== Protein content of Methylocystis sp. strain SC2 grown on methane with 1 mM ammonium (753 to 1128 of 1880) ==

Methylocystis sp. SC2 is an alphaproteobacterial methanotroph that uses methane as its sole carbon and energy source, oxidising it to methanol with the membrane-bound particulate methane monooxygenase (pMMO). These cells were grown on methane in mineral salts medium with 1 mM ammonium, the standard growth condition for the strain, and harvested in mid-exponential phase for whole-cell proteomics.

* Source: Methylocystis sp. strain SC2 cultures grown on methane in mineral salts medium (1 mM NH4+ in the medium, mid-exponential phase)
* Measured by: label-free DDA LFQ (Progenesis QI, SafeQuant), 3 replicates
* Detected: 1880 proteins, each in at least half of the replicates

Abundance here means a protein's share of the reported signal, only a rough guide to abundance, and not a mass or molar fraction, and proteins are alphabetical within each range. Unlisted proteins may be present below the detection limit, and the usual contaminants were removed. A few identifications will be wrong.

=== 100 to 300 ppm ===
Chorismate synthase (aroC) [J7QF96]; ATP synthase subunit a (atpB) [J7QSF6]; Transcriptional regulator, ArsR family (BN69_0141) [J7Q6X3]; Peptidase S8 and S53 subtilisin kexin sedolisin (BN69_0170) [J7QEB9]; FeS assembly protein SufB (BN69_0251) [J7Q711]; Putative NADH dehydrogenase/NAD(P)H nitroreductase BN69_0294 (BN69_0294) [J7QPA8]; Glutathione S-transferase (GST) (BN69_0465) [J7QEX1]; Alcohol dehydrogenase zinc-binding domain protein (BN69_0577) [J7QLN0]; 40-residue YVTN family beta-propeller repeat protein (BN69_0596) [J7Q7E6]; ABC transporter related protein (BN69_0610) [J7QF40]; Uncharacterized protein (BN69_0637) [J7QLS2]; Chorismate mutase, type II (BN69_0660) [J7QF62]; Beta-ketoacyl synthase (BN69_0751) [J7Q7L8]; Cytochrome c-type biogenesis protein CcmI (BN69_0810) [J7QFE0]; 2-isopropylmalate synthase/homocitrate synthase family protein (BN69_0884) [J7QQU1]; O-methyltransferase family 3 (BN69_0953) [J7Q3W5]; Sulphate transporter (BN69_1134) [J7QRG3]; Uncharacterized protein (BN69_1155) [J7QFW9]; Uncharacterized protein (BN69_1322) [J7QN72]; DNA/RNA non-specific endonuclease (BN69_1366) [J7Q899]; Peptidase M24 (BN69_1714) [J7QSX2]; Acylglycerophosphoethanolamine acyltransferase (BN69_1958) [J7Q4H7]; MaoC domain protein dehydratase (BN69_2149) [J7QU13]; YicC-like domain-containing protein (BN69_2185) [J7QHI1]; Methyltransferase FkbM family (BN69_2389) [J7QUJ8]; Phosphate-specific transport system accessory protein PhoU (BN69_2409) [J7QUL4]; Uncharacterized protein (BN69_2441) [J7Q9G4]; Pentapeptide repeat protein (BN69_2567) [J7QR84]; Two component transcriptional regulator, winged helix family (BN69_2791) [J7Q9T7]; Indolepyruvate ferredoxin oxidoreductase (BN69_2840) [J7QIA5].
Electron transport protein SCO1/SenC (BN69_2906) [J7Q9Y6]; Polyhydroxyalkanoate depolymerase, intracellular (BN69_2987) [J7QSB3]; Putative HaoB (BN69_3241) [J7QAB0]; Methyltransferase (BN69_3285) [J7QIZ5]; Alkyl hydroperoxide reductase/ Thiol specific antioxidant/ Mal allergen (BN69_3298) [J7Q5A2]; Uncharacterized protein (BN69_3483) [J7Q5D9]; Copper resistance domain protein CopD (BN69_3538) [J7Q5F0]; Exodeoxyribonuclease III Xth (BN69_3548) [J7Q5F2]; 4-hydroxy-tetrahydrodipicolinate reductase (dapB) [J7QL68]; Aspartyl/glutamyl-tRNA(Asn/Gln) amidotransferase subunit C (gatC) [J7QX12]; GMP synthase [glutamine-hydrolyzing] (guaA) [J7QE85]; Imidazole glycerol phosphate synthase subunit HisH (hisH) [J7Q3T8]; obg [J7QFM0]; Putative ParB-like (KorB) plasmid partition protein (parB) [I4EB24]; Efflux transporter, RND family, MFP subunit (SC2p1_00890) [I4EAJ9]; Sec-independent protein translocase protein TatA (tatA) [J7QE62].

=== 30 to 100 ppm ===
Protein ApaG (apaG) [J7QNK8]; 3-phosphoshikimate 1-carboxyvinyltransferase (aroA) [J7Q3B3]; Type IV secretory pathway protein, AvhB5 (avhB5) [I4EB46]; Biotin synthase (bioB) [J7QP95]; Putrescine-binding periplasmic protein (BN69_0002) [J7QKP7]; Two component transcriptional regulator, Fis family (BN69_0004) [J7QNK1]; 2'-deoxycytidine 5'-triphosphate deaminase (BN69_0021) [J7Q6T1]; Cytochrome c family protein (BN69_0022) [J7QKR0]; Uncharacterized protein (BN69_0038) [J7Q3B6]; Iron-sulfur cluster assembly accessory protein (BN69_0054) [J7QNN6]; Beta-N-acetylhexosaminidase (BN69_0060) [J7QE58]; Segregation and condensation protein B (BN69_0064) [J7QNP5]; Metallophosphoesterase (BN69_0076) [J7Q6V1]; Cytochrome b (BN69_0098) [J7Q3C8]; Fmu (Sun) domain protein (BN69_0103) [J7Q3C9]; Metallo-beta-lactamase family protein (BN69_0140) [J7QEA3]; Uncharacterized protein (BN69_0173) [J7Q3E3]; Putative multicopper oxidase (BN69_0178) [J7Q3E4]; Integral membrane sensor signal transduction histidine kinase (BN69_0187) [J7QL06]; Cold-shock DNA-binding domain protein (BN69_0193) [J7Q3E7]; Cystathionine beta-lyase (BN69_0206) [Q6MZ14]; Uncharacterized protein (BN69_0213) [J7Q3F1]; Uncharacterized protein (BN69_0217) [J7QL21]; Signal transduction histidine kinase, nitrogen specific, NtrB (BN69_0222) [J7QL23]; MazG family protein (BN69_0228) [J7Q3F4]; FeS assembly protein SufD (BN69_0247) [J7QL36]; Conserved hypothetical membrane protein (BN69_0265) [J7QEH9]; Uroporphyrin-III C-methyltransferase (BN69_0306) [J7Q725]; Pyruvate dehydrogenase complex dihydrolipoamide acetyltransferase (BN69_0322) [J7QL71].
NUDIX hydrolase (BN69_0328) [J7Q3H4]; Lipolytic protein G-D-S-L family (BN69_0341) [J7Q741]; Uncharacterized protein (BN69_0353) [J7Q3H9]; Uncharacterized protein (BN69_0360) [J7QEN9]; Nicotinate-nucleotide pyrophosphorylase (BN69_0372) [J7QL91]; Uncharacterized protein (BN69_0376) [J7Q756]; Uncharacterized protein (BN69_0382) [J7QL98]; Uncharacterized protein (BN69_0392) [J7QLA4]; Uncharacterized protein (BN69_0397) [J7QLA8]; Uncharacterized protein (BN69_0446) [J7Q792]; Transcriptional regulator, Crp/Fnr family (BN69_0449) [J7QPR9]; Periplasmic copper-binding protein (BN69_0454) [J7QPS4]; Uncharacterized protein (BN69_0456) [J7Q796]; Riboflavin biosynthesis protein RibD (BN69_0471) [J7Q7A2]; Endonuclease (BN69_0490) [J7QEY3]; Signal transduction histidine kinase (BN69_0502) [J7QLI6]; Transcription activator, effector binding (BN69_0517) [J7QLJ4]; Inositol monophosphatase family protein (BN69_0531) [J7Q7C4]; 3-deoxy-D-manno-octulosonic acid transferase-like protein (BN69_0532) [J7QLK2]; PKHD-type hydroxylase (BN69_0537) [J7QLK5]; Uncharacterized protein (BN69_0549) [J7QPY7]; AMP-dependent synthetase and ligase (BN69_0552) [J7QLL5]; Uncharacterized protein (BN69_0559) [J7QPZ6]; Glycosyl transferase group 1 (BN69_0567) [J7QLM4]; Uncharacterized protein (BN69_0595) [J7QF34]; Acyl-CoA dehydrogenase domain-containing protein (BN69_0605) [J7QF39]; Putative OmpA/MotB domain protein (BN69_0629) [J7QQ56]; Uncharacterized protein (BN69_0633) [J7Q3N6]; Two component transcriptional regulator, LuxR family (BN69_0645) [J7QF57].
Uncharacterized protein (BN69_0647) [J7QLT0]; Uncharacterized protein (BN69_0648) [J7Q3N9]; Sulfurtransferase (BN69_0650) [J7QF59]; Prephenate dehydrogenase (BN69_0656) [J7Q7G7]; UDP-N-acetylmuramyl-tripeptide synthetase (BN69_0682) [J7QLW1]; Glycosyl transferase group 1 (BN69_0693) [J7Q3P8]; Glycosyl transferase family 2 (BN69_0702) [J7QLX6]; UPF0276 protein BN69_0707 (BN69_0707) [J7QLY1]; DNA polymerase III, subunits gamma and tau (BN69_0717) [J7QLY8]; ATP phosphoribosyltransferase (BN69_0720) [J7QF91]; Oxygen-independent coproporphyrinogen III oxidase (BN69_0725) [J7QF94]; DNA polymerase I (BN69_0731) [J7Q7K7]; Uncharacterized protein (BN69_0735) [J7QF99]; Aldo/keto reductase (BN69_0742) [J7QM09]; Uncharacterized protein (BN69_0745) [J7QFA5]; Ceramide glucosyltransferase (BN69_0747) [J7QM12]; Short-chain dehydrogenase/reductase SDR (BN69_0748) [J7Q3Q9]; MaoC domain protein dehydratase (BN69_0749) [J7QQG3]; Uncharacterized protein (BN69_0754) [J7QQG7]; Phosphoenolpyruvate-protein phosphotransferase (BN69_0796) [J7Q7P1]; Heparinase II/III family protein (BN69_0801) [J7Q7P3]; Putative acetyltransferase protein (BN69_0802) [J7QM54]; Uncharacterized protein (BN69_0814) [J7QQM5]; MOSC domain containing protein (BN69_0820) [J7QFE5]; Response regulator receiver protein (BN69_0840) [J7QFF6]; Porin (BN69_0857) [J7QMA2]; GCN5-related N-acetyltransferase (BN69_0885) [J7QFI0]; Uncharacterized protein (BN69_0890) [J7QFI3]; Peptidase M22 glycoprotease (BN69_0900) [J7QFI8].
PhoH family protein (BN69_0903) [J7Q3V5]; Transcriptional regulator, XRE family (BN69_0907) [J7QME0]; Peptidase S16 lon domain protein (BN69_0911) [J7Q7T1]; NLP/P60 protein (BN69_0928) [J7Q3W0]; Peptidase M17 leucyl aminopeptidase domain protein (BN69_0929) [J7QR00]; Uncharacterized protein (BN69_0941) [J7Q7U5]; Poly-beta-hydroxybutyrate polymerase domain protein (BN69_0960) [J7QFM4]; Histidine kinase (BN69_0968) [J7Q3W8]; Phosphoenolpyruvate synthase (BN69_0981) [J7Q7V9]; Uncharacterized protein (BN69_0987) [J7QMJ9]; FolC bifunctional protein (BN69_1042) [J7QMN6]; Uncharacterized protein (BN69_1059) [J7QRA4]; Glycosyl transferase group 1 (BN69_1060) [J7QFR9]; Uncharacterized conserved small protein (BN69_1064) [J7QRA8]; PpGpp synthetase I, SpoT/RelA (BN69_1072) [J7QMQ6]; Uncharacterized protein (BN69_1094) [J7QRD1]; Phospholipase/Carboxylesterase (BN69_1097) [J7QMS3]; Conserved hypothetical proein (BN69_1101) [J7Q802]; Superoxide dismutase (BN69_1123) [J7Q3Z9]; Uncharacterized protein (BN69_1127) [J7QMU3]; Glycerophosphoryl diester phosphodiesterase (BN69_1132) [J7QMU5]; ErfK/YbiS/YcfS/YnhG family protein (BN69_1161) [J7Q824]; ABC transporter related protein (BN69_1163) [J7Q407]; Putative pseudoazurin (BN69_1164) [J7QRI6]; Glutathione-disulfide reductase (BN69_1197) [J7QMY8]; Carbamoyltransferase (BN69_1211) [J7Q843]; Uncharacterized protein (BN69_1237) [J7QN13]; Uncharacterized protein (BN69_1243) [J7Q423]; Uncharacterized protein (BN69_1249) [J7QRQ5].
Phosphotransferase system, phosphocarrier protein HPr (BN69_1295) [J7QG50]; Peptidyl-dipeptidase Dcp (BN69_1319) [J7QRW3]; Uncharacterized protein (BN69_1346) [J7Q892]; Folate-binding protein YgfZ (BN69_1351) [J7Q894]; Putative cytochrome c protein (BN69_1362) [J7QNA0]; 3-hydroxyisobutyrate dehydrogenase (BN69_1395) [J7QGA9]; Cobalamin synthesis protein, CobW (BN69_1458) [J7Q466]; Glutaredoxin, GrxC family protein (BN69_1461) [J7Q8E5]; Penicillin-binding protein, 1A family (BN69_1471) [J7Q8E8]; Uncharacterized protein (BN69_1516) [J7Q8G5]; General secretion pathway protein G (BN69_1534) [J7QSI2]; Tetratricopeptide repeat (TPR)-containing protein (BN69_1544) [J7QSJ1]; SagB-type dehydrogenase domain containing protein (BN69_1550) [J7QGJ8]; Two component sigma54 specific transcriptional regulator, Fis family (BN69_1575) [J7QGL5]; Uncharacterized protein (BN69_1610) [J7QGN2]; Squalene/phytoene synthase HpnD (BN69_1680) [J7QGR8]; Squalene/phytoene synthase HpnC (BN69_1681) [J7Q8M4]; Acriflavin resistance protein (BN69_1689) [J7QSV1]; Histone family DNA-binding protein (BN69_1692) [J7QP07]; Uncharacterized protein (BN69_1715) [J7QGT7]; Periplasmic glucan biosynthesis protein MdoG (BN69_1719) [J7QSX6]; RNA-metabolising metallo-beta-lactamase (BN69_1735) [J7QGU8]; Biotin/acetyl-CoA-carboxylase ligase (BN69_1736) [J7Q8P4]; Uncharacterized protein (BN69_1769) [J7QT18]; Glycoside hydrolase family 25 (BN69_1781) [J7Q8R1]; Magnesium transporter MgtE (BN69_1782) [J7QP92]; Polysaccharide deacetylase (BN69_1783) [J7Q4D1]; Alpha/beta hydrolase fold protein (BN69_1790) [J7QGX8]; Manganese and iron superoxide dismutase (BN69_1835) [J7QH00].
Carbamoyltransferase (BN69_1919) [J7QTG5]; RNA polymerase sigma factor (BN69_1929) [J7QTH4]; Uncharacterized protein (BN69_1934) [J7QTH8]; Uncharacterized protein (BN69_1944) [J7QTI8]; ABC transporter related protein (BN69_1946) [J7Q8X3]; Transcriptional regulator protein TetR (BN69_1959) [J7QTK1]; Periplasmic protein thiol/disulfide oxidoreductase DsbE (BN69_1961) [J7Q8X7]; Alpha-1,4 glucan phosphorylase (BN69_1971) [J7Q8Y0]; Uncharacterized protein (BN69_1980) [J7QH88]; Uncharacterized protein (BN69_1985) [J7QH91]; Putative inner membrane protein with 2 CBS domains (BN69_1994) [J7QTN2]; Uncharacterized protein (BN69_1999) [J7QTN7]; Uncharacterized protein (BN69_2029) [J7QTR4]; Protein phosphatase 2C-like protein (BN69_2065) [J7QHC9]; Protein kinase (BN69_2066) [J7Q910]; Putative ErfK/YbiS/YcfS/YnhG family protein (BN69_2070) [J7QHD1]; Putative methyltransferase (BN69_2071) [J7Q911]; D,D-heptose 1,7-bisphosphate phosphatase (BN69_2077) [J7QPY5]; Oxidoreductase, NAD-binding (BN69_2082) [J7QPZ0]; Methyltransferase type 11 (BN69_2090) [J7QHE0]; Uncharacterized protein (BN69_2093) [J7Q4K4]; Stress response DNA-binding protein (Dps) (BN69_2097) [J7QQ02]; Efflux transporter, RND family, MFP subunit (BN69_2114) [J7QTY5]; Uncharacterized protein (BN69_2121) [J7Q926]; Fic protein family (BN69_2127) [J7QQ29]; ParB-like partition protein (BN69_2174) [J7QU28]; Putative outer-membrane immunogenic protein (BN69_2190) [J7QHI3]; PTS IIA-like nitrogen-regulatory protein PtsN (BN69_2204) [J7QU47]; Uncharacterized protein (BN69_2207) [J7QQ93].
TonB-dependent siderophore receptor (BN69_2211) [J7Q953]; ErfK/YbiS/YcfS/YnhG family protein (BN69_2221) [J7Q958]; Efflux transporter, RND family, MFP subunit (BN69_2239) [J7QU72]; FAD-dependent pyridine nucleotide-disulfide oxidoreductase (BN69_2244) [J7QU76]; Uncharacterized protein (BN69_2251) [J7Q970]; 6-carboxy-5,6,7,8-tetrahydropterin synthase (BN69_2258) [J7Q4P3]; Transcriptional regulator, ArsR family (BN69_2260) [J7QHK7]; Cell division protein ZapA (BN69_2281) [J7Q983]; Uncharacterized protein (BN69_2282) [J7QQH0]; Thiamine monophosphate synthase (BN69_2290) [J7QHL3]; NAD-dependent epimerase/dehydratase (BN69_2304) [J7QUC5]; Uncharacterized protein (BN69_2308) [J7Q4Q4]; Uncharacterized protein (BN69_2311) [J7Q9A0]; Aspartyl-trna synthetase (BN69_2316) [J7Q9A2]; Activator of Hsp90 ATPase 1 family protein (BN69_2357) [J7QQQ0]; Activator of Hsp90 ATPase 1 family protein (BN69_2358) [J7Q4R4]; Uncharacterized protein (BN69_2359) [J7QUH1]; Oxidoreductase domain protein (BN69_2374) [J7QUI5]; PCMT-protein-L-isoaspartate(D-aspartate) O-methyltransferase (BN69_2380) [J7QHQ1]; Uncharacterized protein (BN69_2400) [J7QHR0]; GcrA cell cycle regulator (BN69_2411) [J7Q9F0]; 33 kDa chaperonin (BN69_2414) [J7QUM9]; Fumarylacetoacetate (FAA) hydrolase (BN69_2415) [J7QHS2]; Pyridoxal-dependent decarboxylase (BN69_2416) [J7Q9F5]; Cytochrome C oxidase subunit III (BN69_2438) [J7Q4T0]; RND efflux system, outer membrane lipoprotein, NodT family (BN69_2491) [J7Q9I1]; Efflux transporter, RND family, MFP subunit (BN69_2492) [J7QR23]; Transporter, AcrB/AcrD/AcrF family (BN69_2493) [J7Q4U1]; Uncharacterized protein (BN69_2497) [J7QR26].
Uncharacterized protein (BN69_2519) [J7QUV2]; Uncharacterized protein (BN69_2531) [J7Q9J4]; Phosphoribulokinase (BN69_2553) [J7Q4V3]; Methyltransferase type 11 (BN69_2556) [J7Q9K2]; ErfK/YbiS/YcfS/YnhG family protein (BN69_2562) [J7QR79]; Uncharacterized protein (BN69_2565) [J7QHX6]; MxaA protein, putative (BN69_2576) [J7Q9K9]; Two component transcriptional regulator, LuxR family (BN69_2582) [J7QR94]; Uncharacterized protein (BN69_2585) [J7QHY6]; TonB-dependent siderophore receptor (BN69_2711) [J7Q9R1]; Thiamine pyrophosphate protein domain protein TPP-binding (BN69_2732) [J7QRL7]; Rubrerythrin/Ferredoxin (BN69_2749) [J7QVF2]; Uncharacterized protein (BN69_2779) [J7QVH7]; Uncharacterized protein (BN69_2784) [J7QVI1]; 3'(2'),5'-bisphosphate nucleotidase (BN69_2785) [J7QI83]; Beta-ribofuranosylaminobenzene 5'-phosphate synthase family (BN69_2822) [J7QRU4]; AMP-dependent synthetase and ligase (BN69_2837) [J7QRV9]; RND efflux system, outer membrane lipoprotein, NodT family (BN69_2849) [J7QVN0]; Uncharacterized protein (BN69_2858) [J7Q514]; Ornithine cyclodeaminase (BN69_2878) [J7Q518]; Uncharacterized protein (BN69_2885) [J7QIC1]; Phosphate acetyltransferase (BN69_2903) [J7Q523]; Uncharacterized protein (BN69_2908) [J7Q524]; Signal transduction histidine kinase (BN69_2918) [J7Q526]; ATP-dependent protease subunit (BN69_2925) [J7QIF7]; Uncharacterized protein (BN69_2926) [J7QA01]; Phosphoglucomutase/phosphomannomutase alpha/beta/alpha domain I (BN69_2936) [J7QA05]; Uncharacterized protein (BN69_2983) [J7Q539]; Oligopeptidase B (BN69_2995) [J7QIJ4].
Putative CoxF (BN69_3051) [J7QA44]; Uncharacterized protein (BN69_3054) [J7QW18]; ErfK/YbiS/YcfS/YnhG family protein (BN69_3072) [J7QSI0]; NMT1/THI5-like domain-containing protein (BN69_3076) [J7QA52]; Enoyl-CoA hydratase/isomerase (BN69_3084) [J7QW32]; Two component transcriptional regulator, winged helix family (BN69_3104) [J7QW40]; Heavy metal efflux pump, CzcA family (BN69_3109) [J7QW42]; Precorrin-3B C17-methyltransferase (BN69_3118) [J7Q566]; Isoprenyl transferase (BN69_3138) [J7Q570]; Membrane-associated zinc metalloprotease (BN69_3141) [J7QA76]; Histidine triad (HIT) protein (BN69_3154) [J7QW64]; Prephenate dehydratase (BN69_3155) [J7QIS7]; ABC transporter related protein (BN69_3182) [J7QSS6]; Lipoprotein releasing system, transmembrane protein, LolC/E family (BN69_3188) [J7Q580]; Multicopper oxidase type 3 (BN69_3194) [J7QW94]; Uncharacterized protein (BN69_3221) [J7QAA3]; Cell division FtsK / SpoIIIE (BN69_3225) [J7QIW3]; Biopolymer transport protein ExbD/TolR (BN69_3238) [J7Q590]; Predicted permease (BN69_3290) [J7QIZ8]; Uncharacterized protein (BN69_3318) [J7Q5A6]; Uncharacterized protein (BN69_3384) [J7QWN2]; Uncharacterized protein (BN69_3465) [J7QJA2]; Amidase (BN69_3467) [J7QTH5]; Molybdenum cofactor synthesis domain protein (BN69_3493) [J7Q5E1]; Glutamine amidotransferase of anthranilate synthase (BN69_3497) [J7QTK2]; Peptidase M50 (BN69_3498) [J7Q5E2]; Uncharacterized protein (BN69_3513) [J7Q5E5]; Metallophosphoesterase (BN69_3529) [J7QWZ3]; Putative polyketide cyclase/dehydrase (BN69_3542) [J7QTN9].
Chorismate mutase, type II (BN69_3556) [J7QAQ4]; Delta-aminolevulinic acid dehydratase (BN69_3562) [J7QTQ7]; Response regulator receiver protein (BN69_3572) [J7QTR6]; Heat shock protein Hsp20 (BN69_3580) [J7QJH1]; Uncharacterized protein (BN69_3581) [J7QAR3]; Putative diguanylate cyclase (BN69_3583) [J7Q5F9]; Uncharacterized protein (BN69_3588) [J7Q5G0]; Ribonuclease T2 (BN69_3589) [J7QX37]; Plasmid maintenance system antidote protein, XRE family (BN69_3601) [J7QAS0]; Uncharacterized protein (BN69_3654) [J7QX78]; Cytochrome c-type biogenesis protein CcmE (ccmE) [J7QQM0]; Nicotinate-nucleotide--dimethylbenzimidazole phosphoribosyltransferase (cobT) [J7QF17]; Cysteine--tRNA ligase (cysS) [J7QMC5]; Peptide deformylase (def) [J7QQI6]; era [J7QFS2]; 3-oxoacyl-[acyl-carrier-protein] synthase 3 (fabH2) [J7QAE5]; GTP cyclohydrolase 1 (folE1) [J7QHV9]; GTP cyclohydrolase 1 (folE2) [J7QQS2]; Glycogen synthase (glgA) [J7QPQ4]; Guanylate kinase (gmk) [J7QU33]; Porphobilinogen deaminase (hemC) [J7QPB6]; Uroporphyrinogen decarboxylase (hemE) [J7Q4L8]; Ferrochelatase (hemH) [J7Q877]; Imidazole glycerol phosphate synthase subunit HisF (hisF) [J7Q7Q1]; ATP-dependent protease subunit HslV (hslV) [J7QM79]; Bifunctional enzyme IspD/IspF (ispDF) [J7QEE7]; Probable potassium transport system protein kup (kup) [J7QR87]; LexA repressor (lexA) [J7QE43]; Lipoprotein-releasing system ATP-binding protein LolD (lolD) [J7QW90].
Diaminopimelate decarboxylase (lysA) [J7QQJ7]; Probable septum site-determining protein MinC (minC) [J7QHA0]; Cell division topological specificity factor (minE) [J7Q4I6]; Mobilisation protein, MobD (mobD) [I4EAW1]; Peptide methionine sulfoxide reductase MsrA (msrA2) [J7Q4L2]; Methylthioribose-1-phosphate isomerase (mtnA) [J7QTV4]; DNA mismatch repair protein MutS (mutS) [J7Q4N2]; Quinolinate synthase A (nadA) [J7QPH6]; Beta-(1-->2)glucan export ATP-binding/permease protein NdvA (ndvA) [J7Q875]; Proton-translocating NADH-quinone oxidoreductase subunit L (NADH dehydrogenase I subunit L) (nuoL) [J7QSZ1]; Pantothenate synthetase (panC) [J7Q806]; Putative ParA-like ATPase, plasmid partition protein (parA) [I4EB23]; DNA topoisomerase 4 subunit B (parE) [J7QS62]; Glucose-6-phosphate isomerase (pgi) [J7Q5G9]; Coenzyme PQQ synthesis protein E (pqqE) [J7QTJ2]; Peptide chain release factor 1 (prfA) [J7QM51]; Ribosomal protein L11 methyltransferase (prmA) [J7Q4B7]; Gamma-glutamyl phosphate reductase (proA) [J7QAI8]; Pyrroline-5-carboxylate reductase (proC) [J7QEC8]; Phosphate import ATP-binding protein PstB (pstB) [J7Q4S4]; N5-carboxyaminoimidazole ribonucleotide mutase (purE) [J7QA98]; Phosphoribosylformylglycinamidine synthase subunit PurQ (purQ) [J7QS85]; Dihydroorotase (pyrC) [J7Q3H5]; Orotate phosphoribosyltransferase (pyrE) [J7QTU5]; Orotidine 5'-phosphate decarboxylase (pyrF) [J7QSU6]; CTP synthase (pyrG) [J7Q9J1]; Ribonuclease R (rnr) [J7QA82]; Ribose-5-phosphate isomerase A (rpiA) [J7Q837]; RNA polymerase sigma factor RpoH (rpoH) [J7QVS5].
Replication protein, RepA (SC2p1_00120) [I4EAC2]; Outer membrane efflux protein (SC2p1_00880) [I4EAJ8]; Uncharacterized protein (SC2p1_01110) [I4EAM1]; Uncharacterized protein (SC2p1_02160) [I4EAX5]; Uncharacterized protein (SC2p2_00350) [I4EB35]; Uncharacterized protein (SC2p2_00450) [I4EB45]; Plasmid partitioning protein, RepA (SC2p2_00740) [I4EB74]; Triosephosphate isomerase (tpiA) [J7QTL4]; Transcriptional regulator, LuxR family (traR) [I4EB51]; tRNA N6-adenosine threonylcarbamoyltransferase (tsaD) [J7QL64]; Flavin oxidoreductase/NADH oxidase (xenB) [J7Q4V5].